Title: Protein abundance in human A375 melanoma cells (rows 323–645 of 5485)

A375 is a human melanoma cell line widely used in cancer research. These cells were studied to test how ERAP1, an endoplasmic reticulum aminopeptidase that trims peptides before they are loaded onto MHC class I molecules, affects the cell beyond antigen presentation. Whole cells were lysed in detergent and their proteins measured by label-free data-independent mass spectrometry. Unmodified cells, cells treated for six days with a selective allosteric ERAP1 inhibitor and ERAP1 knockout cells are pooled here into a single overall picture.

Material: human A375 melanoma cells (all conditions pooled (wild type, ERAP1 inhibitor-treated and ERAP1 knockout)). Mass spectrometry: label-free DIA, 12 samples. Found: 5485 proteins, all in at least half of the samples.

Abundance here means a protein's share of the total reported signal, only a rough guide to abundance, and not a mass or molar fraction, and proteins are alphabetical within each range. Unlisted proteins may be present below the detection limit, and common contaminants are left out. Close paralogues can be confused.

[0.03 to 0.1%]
AARS1 (Alanine--tRNA ligase, cytoplasmic) [P49588]; ABCB6 (ATP-binding cassette sub-family B member 6) [Q9NP58]; ACADVL (Very long-chain specific acyl-CoA dehydrogenase, mitochondrial) [P49748]; ACAT1 (Acetyl-CoA acetyltransferase, mitochondrial) [P24752]; ACLY (ATP-citrate synthase) [P53396]; ACOT7 (Cytosolic acyl coenzyme A thioester hydrolase) [O00154]; ACSL3 (Fatty acid CoA ligase Acsl3) [O95573]; ADH5 (Alcohol dehydrogenase class-3) [P11766]; AHCY (Adenosylhomocysteinase) [P23526]; AHSA1 (Activator of 90 kDa heat shock protein ATPase homolog 1) [O95433].
AK2 (Adenylate kinase 2, mitochondrial) [P54819]; ALYREF (THO complex subunit 4) [Q86V81]; ANP32E (Acidic leucine-rich nuclear phosphoprotein 32 family member E) [Q9BTT0]; ARF1 (ADP-ribosylation factor 1) [P84077]; ARF4 (ADP-ribosylation factor 4) [P18085]; ASNS (Asparagine synthetase [glutamine-hydrolyzing]) [P08243]; ATIC (Bifunctional purine biosynthesis protein ATIC) [P31939]; ATOX1 (Copper transport protein ATOX1) [O00244]; ATP1A1 (Sodium/potassium-transporting ATPase subunit alpha-1) [P05023]; ATP2A2 (Sarcoplasmic/endoplasmic reticulum calcium ATPase 2) [P16615].
ATP5MF (ATP synthase F(0) complex subunit f, mitochondrial) [P56134]; ATP5PO (ATP synthase peripheral stalk subunit OSCP, mitochondrial) [P48047]; BCAP31 (B-cell receptor-associated protein 31) [P51572]; BOLA2 (BolA-like protein 2) [Q9H3K6]; CALU (Calumenin) [O43852]; CAND1 (Cullin-associated NEDD8-dissociated protein 1) [Q86VP6]; CAPG (Macrophage-capping protein) [P40121]; CAPZA1 (F-actin-capping protein subunit alpha-1) [P52907]; CAPZB (F-actin-capping protein subunit beta) [P47756]; CAVIN1 (Caveolae-associated protein 1) [Q6NZI2].
CCT5 (T-complex protein 1 subunit epsilon) [P48643]; CCT6A (T-complex protein 1 subunit zeta) [P40227]; CCT6B (T-complex protein 1 subunit zeta-2) [Q92526]; CD59 (CD59 glycoprotein) [P13987]; CD63 (CD63 antigen) [P08962]; CDC37 (Hsp90 co-chaperone Cdc37) [Q16543]; CDC42 (Cell division control protein 42 homolog) [P60953]; CLIC4 (Chloride intracellular channel protein 4) [Q9Y696]; CNBP (CCHC-type zinc finger nucleic acid binding protein) [P62633]; CNPY2 (Protein canopy homolog 2) [Q9Y2B0].
COTL1 (Coactosin-like protein) [Q14019]; COX4I1 (Cytochrome c oxidase subunit 4 isoform 1, mitochondrial) [P13073]; CROCC2 (Ciliary rootlet coiled-coil protein 2) [H7BZ55]; CSPG4 (Chondroitin sulfate proteoglycan 4) [Q6UVK1]; DAZAP1 (DAZ-associated protein 1) [Q96EP5]; DDT (D-dopachrome decarboxylase) [P30046]; DDX17 (Probable ATP-dependent RNA helicase DDX17) [Q92841]; DDX21 (Nucleolar RNA helicase 2) [Q9NR30]; DDX39B (Spliceosome RNA helicase DDX39B) [Q13838]; DDX3X (ATP-dependent RNA helicase DDX3X) [O00571].
DEK (Protein DEK) [P35659]; DYNLL1 (Dynein light chain 1, cytoplasmic) [P63167]; ECH1 (Delta(3,5)-Delta(2,4)-dienoyl-CoA isomerase, mitochondrial) [Q13011]; EIF2S1 (Eukaryotic translation initiation factor 2 subunit 1) [P05198]; EIF2S3 (Eukaryotic translation initiation factor 2 subunit 3) [P41091]; EIF3A (Eukaryotic translation initiation factor 3 subunit A) [Q14152]; EIF3C (Eukaryotic translation initiation factor 3 subunit C) [Q99613]; EIF3G (Eukaryotic translation initiation factor 3 subunit G) [O75821]; EIF3I (Eukaryotic translation initiation factor 3 subunit I) [Q13347]; ELAVL1 (ELAV-like protein 1) [Q15717].
EMC6 (ER membrane protein complex subunit 6) [Q9BV81]; EML6 (Echinoderm microtubule-associated protein-like 6) [Q6ZMW3]; EPRS1 (Bifunctional glutamate/proline--tRNA ligase) [P07814]; ERH (Enhancer of rudimentary homolog) [P84090]; EWSR1 (RNA-binding protein EWS) [Q01844]; FABP5 (Fatty acid-binding protein 5) [Q01469]; FASN (Fatty acid synthase) [P49327]; FBL (rRNA 2'-O-methyltransferase fibrillarin) [P22087]; FH (Fumarate hydratase, mitochondrial) [P07954]; FKBP10 (Peptidyl-prolyl cis-trans isomerase FKBP10) [Q96AY3].
FLNA (Filamin-A) [P21333]; G6PD (Glucose-6-phosphate 1-dehydrogenase) [P11413]; GART (Trifunctional purine biosynthetic protein adenosine-3) [P22102]; GDI2 (Rab GDP dissociation inhibitor beta) [P50395]; GLO1 (Lactoylglutathione lyase) [Q04760]; GLUD1 (Glutamate dehydrogenase 1, mitochondrial) [P00367]; GNAS (Guanine nucleotide-binding protein G(s) subunit alpha isoforms XLas) [Q5JWF2]; GNB1 (Guanine nucleotide-binding protein G(I)/G(S)/G(T) subunit beta-1) [P62873]; GSTO1 (Glutathione S-transferase omega-1) [P78417]; HADHA (Trifunctional enzyme subunit alpha, mitochondrial) [P40939].
HADHB (Trifunctional enzyme subunit beta, mitochondrial) [P55084]; HARS2 (Histidine--tRNA ligase, mitochondrial) [P49590]; HINT1 (Adenosine 5'-monophosphoramidase HINT1) [P49773]; HM13 (Signal peptide peptidase) [Q8TCT9]; HNRNPA0 (Heterogeneous nuclear ribonucleoprotein A0) [Q13151]; HNRNPH3 (Heterogeneous nuclear ribonucleoprotein H3) [P31942]; HSD17B10 (3-hydroxyacyl-CoA dehydrogenase type-2) [Q99714]; HSPA1A/HSPA1B (Heat shock 70 kDa protein 1A) [P0DMV8]; HSPA1L (Heat shock 70 kDa protein 1-like) [P34931]; HSPA6 (Heat shock 70 kDa protein 6) [P17066].
HSPB1 (Heat shock protein beta-1) [P04792]; HSPH1 (Heat shock protein 105 kDa) [Q92598]; HYOU1 (Hypoxia up-regulated protein 1) [Q9Y4L1]; KATNAL2 (Katanin p60 ATPase-containing subunit A-like 2) [Q8IYT4]; KHSRP (Far upstream element-binding protein 2) [Q92945]; KPNB1 (Importin subunit beta-1) [Q14974]; LARP1 (La-related protein 1) [Q6PKG0]; LMNB2 (Lamin-B2) [Q03252]; LRRC59 (Leucine-rich repeat-containing protein 59) [Q96AG4]; MACF1 (Microtubule-actin cross-linking factor 1, isoforms 1/2/3/4/5) [Q9UPN3].
MACROH2A1 (Core histone macro-H2A.1) [O75367]; MAGOHB (Protein mago nashi homolog 2) [Q96A72]; MANF (Mesencephalic astrocyte-derived neurotrophic factor) [P55145]; MAPRE1 (Microtubule-associated protein RP/EB family member 1) [Q15691]; MATR3 (Matrin-3) [P43243]; MT-CO2 (Cytochrome c oxidase subunit 2) [P00403]; NAA15 (N-alpha-acetyltransferase 15, NatA auxiliary subunit) [Q9BXJ9]; NARS1 (Asparagine--tRNA ligase, cytoplasmic) [O43776]; NASP (Nuclear autoantigenic sperm protein) [P49321]; NAXE (NAD(P)H-hydrate epimerase) [Q8NCW5].
NDUFB4 (NADH dehydrogenase [ubiquinone] 1 beta subcomplex subunit 4) [O95168]; NUCKS1 (Nuclear ubiquitous casein and cyclin-dependent kinase substrate 1) [Q9H1E3]; PABPC1 (Polyadenylate-binding protein 1) [P11940]; PARP1 (Poly [ADP-ribose] polymerase 1) [P09874]; PCNA (Proliferating cell nuclear antigen) [P12004]; PDIA4 (Protein disulfide-isomerase A4) [P13667]; PEBP1 (Phosphatidylethanolamine-binding protein 1) [P30086]; PGD (6-phosphogluconate dehydrogenase, decarboxylating) [P52209]; PLEC (Plectin) [Q15149]; PMM2 (Phosphomannomutase 2) [O15305].
PPM1G (Protein phosphatase 1G) [O15355]; PPP1CB (Serine/threonine-protein phosphatase PP1-beta catalytic subunit) [P62140]; PPP2R1A (Serine/threonine-protein phosphatase 2A 65 kDa regulatory subunit A alpha isoform) [P30153]; PRDX5 (Peroxiredoxin-5, mitochondrial) [P30044]; PRKDC (DNA-dependent protein kinase catalytic subunit) [P78527]; PRMT1 (Protein arginine N-methyltransferase 1) [Q99873]; PRPF19 (Pre-mRNA-processing factor 19) [Q9UMS4]; PSAT1 (Phosphoserine aminotransferase) [Q9Y617]; PSIP1 (PC4 and SFRS1-interacting protein) [O75475]; PSMA3 (Proteasome subunit alpha type-3) [P25788].
PSMA4 (Proteasome subunit alpha type-4) [P25789]; PSMA5 (Proteasome subunit alpha type-5) [P28066]; PSMA6 (Proteasome subunit alpha type-6) [P60900]; PSMA7 (Proteasome subunit alpha type-7) [O14818]; PSMB5 (Proteasome subunit beta type-5) [P28074]; PSMB7 (Proteasome subunit beta type-7) [Q99436]; PSMD11 (26S proteasome non-ATPase regulatory subunit 11) [O00231]; PSMD2 (26S proteasome non-ATPase regulatory subunit 2) [Q13200]; PSME3 (Proteasome activator complex subunit 3) [P61289]; PYGM (Glycogen phosphorylase, muscle form) [P11217].
RAB11A (Ras-related protein Rab-11A) [P62491]; RAB1A (Ras-related protein Rab-1A) [P62820]; RAB5C (Ras-related protein Rab-5C) [P51148]; RAB7A (Ras-related protein Rab-7a) [P51149]; RAC1 (Ras-related C3 botulinum toxin substrate 1) [P63000]; RBBP7 (Histone-binding protein RBBP7) [Q16576]; RBM3 (RNA-binding protein 3) [P98179]; RBM8A (RNA-binding protein 8A) [Q9Y5S9]; RCN1 (Reticulocalbin-1) [Q15293]; RECQL5 (ATP-dependent DNA helicase Q5) [O94762].
RIMS1 (Regulating synaptic membrane exocytosis protein 1) [Q86UR5]; RNH1 (Ribonuclease inhibitor) [P13489]; RPL37 (Large ribosomal subunit protein eL37) [P61927]; RPS15 (Small ribosomal subunit protein uS19) [P62841]; RSL1D1 (Ribosomal L1 domain-containing protein 1) [O76021]; RUVBL2 (RuvB-like 2) [Q9Y230]; SERPINB6 (Serpin B6) [P35237]; SERPINH1 (Serpin H1) [P50454]; SF1 (Splicing factor 1) [Q15637]; SHMT2 (Serine hydroxymethyltransferase, mitochondrial) [P34897].
SLC25A6 (ADP/ATP translocase 3) [P12236]; SMNDC1 (Survival of motor neuron-related-splicing factor 30) [O75940]; SND1 (Staphylococcal nuclease domain-containing protein 1) [Q7KZF4]; SNRPD1 (Small nuclear ribonucleoprotein Sm D1) [P62314]; SNRPD3 (Small nuclear ribonucleoprotein Sm D3) [P62318]; SNRPGP15 (Putative small nuclear ribonucleoprotein G-like protein 15) [A8MWD9]; SRP14 (Signal recognition particle 14 kDa protein) [P37108]; SRP9 (Signal recognition particle 9 kDa protein) [P49458]; SRSF1 (Serine/arginine-rich splicing factor 1) [Q07955]; SRSF4 (Serine/arginine-rich splicing factor 4) [Q08170].
ST13P4 (Putative protein FAM10A4) [Q8IZP2]; STOML2 (Stomatin-like protein 2, mitochondrial) [Q9UJZ1]; SUB1 (Activated RNA polymerase II transcriptional coactivator p15) [P53999]; TAF15 (TATA-binding protein-associated factor 2N) [Q92804]; TALDO1 (Transaldolase) [P37837]; TARDBP (TAR DNA-binding protein 43) [Q13148]; TBCA (Tubulin-specific chaperone A) [O75347]; TCP1 (T-complex protein 1 subunit alpha) [P17987]; TLN1 (Talin-1) [Q9Y490]; TMPO (Lamina-associated polypeptide 2, isoform alpha) [P42166].
TRA2B (Transformer-2 protein homolog beta) [P62995]; U2AF1 (Splicing factor U2AF 35 kDa subunit) [Q01081]; U2AF2 (Splicing factor U2AF 65 kDa subunit) [P26368]; UBE2M (NEDD8-conjugating enzyme Ubc12) [P61081]; UTP14A (U3 small nucleolar RNA-associated protein 14 homolog A) [Q9BVJ6]; VAT1 (Synaptic vesicle membrane protein VAT-1 homolog) [Q99536]; VBP1 (Prefoldin subunit 3) [P61758]; VPS35 (Vacuolar protein sorting-associated protein 35) [Q96QK1]; WARS1 (Tryptophan--tRNA ligase, cytoplasmic) [P23381]; XRCC5 (X-ray repair cross-complementing protein 5) [P13010].
ZFR (Zinc finger RNA-binding protein) [Q96KR1]; ZNF622 (Cytoplasmic 60S subunit biogenesis factor ZNF622) [Q969S3].

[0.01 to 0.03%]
ACTR2 (Actin-related protein 2) [P61160]; ACTR3 (Actin-related protein 3) [P61158]; ADI1 (Acireductone dioxygenase) [Q9BV57]; AIMP1 (Aminoacyl tRNA synthase complex-interacting multifunctional protein 1) [Q12904]; AIMP2 (Aminoacyl tRNA synthase complex-interacting multifunctional protein 2) [Q13155]; AKR1B1 (Aldo-keto reductase family 1 member B1) [P15121]; ANXA11 (Annexin A11) [P50995]; APEX1 (DNA repair nuclease/redox regulator APEX1) [P27695]; ARPC1B (Actin-related protein 2/3 complex subunit 1B) [O15143]; ATP5F1C (ATP synthase F(1) complex subunit gamma, mitochondrial) [P36542]; ATP5MG (ATP synthase F(0) complex subunit g, mitochondrial) [O75964]; BZW2 (eIF5-mimic protein 1) [Q9Y6E2]; C2CD5 (C2 domain-containing protein 5) [Q86YS7]; CALM1/CALM2/CALM3 (Calmodulin-1) [P0DP23]; CBR1 (Carbonyl reductase [NADPH] 1) [P16152]; CD44 (CD44 antigen) [P16070]; CKAP4 (Cytoskeleton-associated protein 4) [Q07065]; CPNE3 (Copine-3) [O75131]; CSRP1 (Cysteine and glycine-rich protein 1) [P21291]; CSTB (Cystatin-B) [P04080]; CTSD (Cathepsin D) [P07339]; CTSZ (Cathepsin Z) [Q9UBR2].
CTTN (Src substrate cortactin) [Q14247]; DARS1 (Aspartate--tRNA ligase, cytoplasmic) [P14868]; DDOST (Dolichyl-diphosphooligosaccharide--protein glycosyltransferase 48 kDa subunit) [P39656]; DLD (Dihydrolipoyl dehydrogenase, mitochondrial) [P09622]; DLST (Dihydrolipoyllysine-residue succinyltransferase component of 2-oxoglutarate dehydrogenase complex, mitochondrial) [P36957]; DYNC1H1 (Cytoplasmic dynein 1 heavy chain 1) [Q14204]; ECHS1 (Enoyl-CoA hydratase, mitochondrial) [P30084]; ECI1 (Enoyl-CoA delta isomerase 1, mitochondrial) [P42126]; EFTUD2 (116 kDa U5 small nuclear ribonucleoprotein component) [Q15029]; EIF2S2 (Eukaryotic translation initiation factor 2 subunit 2) [P20042]; EIF3H (Eukaryotic translation initiation factor 3 subunit H) [O15372]; EIF3M (Eukaryotic translation initiation factor 3 subunit M) [Q7L2H7]; EIF4G1 (Eukaryotic translation initiation factor 4 gamma 1) [Q04637]; ESD (S-formylglutathione hydrolase) [P10768]; ETF1 (Eukaryotic peptide chain release factor subunit 1) [P62495]; ETFA (Electron transfer flavoprotein subunit alpha, mitochondrial) [P13804]; ETFB (Electron transfer flavoprotein subunit beta) [P38117]; FDPS (Farnesyl pyrophosphate synthase) [P14324]; FKBP4 (Peptidyl-prolyl cis-trans isomerase FKBP4) [Q02790]; FUBP1 (Far upstream element-binding protein 1) [Q96AE4]; GALNT2 (Polypeptide N-acetylgalactosaminyltransferase 2) [Q10471]; GARS1 (Glycine--tRNA ligase) [P41250].
GLRX3 (Glutaredoxin-3) [O76003]; GNB2 (Guanine nucleotide-binding protein G(I)/G(S)/G(T) subunit beta-2) [P62879]; GNS (N-acetylglucosamine-6-sulfatase) [P15586]; GSS (Glutathione synthetase) [P48637]; HAS1 (Hyaluronan synthase 1) [Q92839]; HDAC1 (Histone deacetylase 1) [Q13547]; HNRNPUL1 (Heterogeneous nuclear ribonucleoprotein U-like protein 1) [Q9BUJ2]; HSD17B12 (Very-long-chain 3-oxoacyl-CoA reductase) [Q53GQ0]; HSPA7 (Putative heat shock 70 kDa protein 7) [P48741]; IARS1 (Isoleucine--tRNA ligase, cytoplasmic) [P41252]; IDH1 (Isocitrate dehydrogenase [NADP] cytoplasmic) [O75874]; IPO5 (Importin-5) [O00410]; LONP1 (Lon protease homolog, mitochondrial) [P36776]; LTA4H (Leukotriene A-4 hydrolase) [P09960]; LUC7L2 (Putative RNA-binding protein Luc7-like 2) [Q9Y383]; MAP4 (Microtubule-associated protein 4) [P27816]; MRPL37 (Large ribosomal subunit protein mL37) [Q9BZE1]; MTHFD1 (C-1-tetrahydrofolate synthase, cytoplasmic) [P11586]; MYBBP1A (Myb-binding protein 1A) [Q9BQG0]; MYH9 (Myosin-9) [P35579]; MYL6 (Myosin light polypeptide 6) [P60660]; NOL11 (Nucleolar protein 11) [Q9H8H0].
NOP56 (Nucleolar protein 56) [O00567]; NOP58 (Nucleolar protein 58) [Q9Y2X3]; NQO1 (NAD(P)H dehydrogenase [quinone] 1) [P15559]; NUDT21 (Cleavage and polyadenylation specificity factor subunit 5) [O43809]; OTUB1 (Ubiquitin thioesterase OTUB1) [Q96FW1]; PAFAH1B2 (Platelet-activating factor acetylhydrolase IB subunit alpha2) [P68402]; PARN (Poly(A)-specific ribonuclease PARN) [O95453]; PC (Pyruvate carboxylase, mitochondrial) [P11498]; PDAP1 (28 kDa heat- and acid-stable phosphoprotein) [Q13442]; PFN2 (Profilin-2) [P35080]; PPIF (Peptidyl-prolyl cis-trans isomerase F, mitochondrial) [P30405]; PRKAR1A (cAMP-dependent protein kinase type I-alpha regulatory subunit) [P10644]; PSMA2 (Proteasome subunit alpha type-2) [P25787]; PSMB1 (Proteasome subunit beta type-1) [P20618]; PSMD1 (26S proteasome non-ATPase regulatory subunit 1) [Q99460]; PSMD12 (26S proteasome non-ATPase regulatory subunit 12) [O00232]; PSMD3 (26S proteasome non-ATPase regulatory subunit 3) [O43242]; PSMD4 (26S proteasome non-ATPase regulatory subunit 4) [P55036]; QDPR (Dihydropteridine reductase) [P09417]; RAD23B (UV excision repair protein RAD23 homolog B) [P54727]; RAP1A (Ras-related protein Rap-1A) [P62834]; RCC2 (Protein RCC2) [Q9P258].
RDX (Radixin) [P35241]; RNPEP (Aminopeptidase B) [Q9H4A4]; RPL22L1 (Ribosomal protein eL22-like) [Q6P5R6]; RPN1 (Dolichyl-diphosphooligosaccharide--protein glycosyltransferase subunit 1) [P04843]; RPS27L (Ribosomal protein eS27-like) [Q71UM5]; RUVBL1 (RuvB-like 1) [Q9Y265]; SARNP (SAP domain-containing ribonucleoprotein) [P82979]; SCCPDH (Saccharopine dehydrogenase-like oxidoreductase) [Q8NBX0]; SEC61A1 (Protein transport protein Sec61 subunit alpha isoform 1) [P61619]; SEPTIN7 (Septin-7) [Q16181]; SF3A1 (Splicing factor 3A subunit 1) [Q15459]; SF3B2 (Splicing factor 3B subunit 2) [Q13435]; SLC3A2 (Amino acid transporter heavy chain SLC3A2) [P08195]; SNRNP70 (U1 small nuclear ribonucleoprotein 70 kDa) [P08621]; SP100 (Nuclear autoantigen Sp-100) [P23497]; SPTAN1 (Spectrin alpha chain, non-erythrocytic 1) [Q13813]; SPTBN1 (Spectrin beta chain, non-erythrocytic 1) [Q01082]; SRSF6 (Serine/arginine-rich splicing factor 6) [Q13247]; SSRP1 (FACT complex subunit SSRP1) [Q08945]; ST13 (Hsc70-interacting protein) [P50502]; STMN1 (Stathmin) [P16949]; STRAP (Serine-threonine kinase receptor-associated protein) [Q9Y3F4].
SUPT16H (FACT complex subunit SPT16) [Q9Y5B9]; SURF4 (Surfeit locus protein 4) [O15260]; TECR (Very-long-chain enoyl-CoA reductase) [Q9NZ01]; THRAP3 (Thyroid hormone receptor-associated protein 3) [Q9Y2W1]; TMEM33 (Transmembrane protein 33) [P57088]; TNPO1 (Transportin-1) [Q92973]; TOP1 (DNA topoisomerase 1) [P11387]; TPD52L2 (Tumor protein D54) [O43399]; TPM1 (Tropomyosin alpha-1 chain) [P09493]; TPM3 (Tropomyosin alpha-3 chain) [P06753]; TXNDC5 (Thioredoxin domain-containing protein 5) [Q8NBS9]; UBE2V1 (Ubiquitin-conjugating enzyme E2 variant 1) [Q13404]; UPF1 (Regulator of nonsense transcripts 1) [Q92900]; UQCRC1 (Cytochrome b-c1 complex subunit 1, mitochondrial) [P31930]; USP39 (Ubiquitin carboxyl-terminal hydrolase 39) [Q53GS9]; VARS1 (Valine--tRNA ligase) [P26640]; VDAC3 (Non-selective voltage-gated ion channel VDAC3) [Q9Y277]; WDR1 (WD repeat-containing protein 1) [O75083]; WDR5 (WD repeat-containing protein 5) [P61964]; XPO1 (Exportin-1) [O14980]; YARS1 (Tyrosine--tRNA ligase, cytoplasmic) [P54577].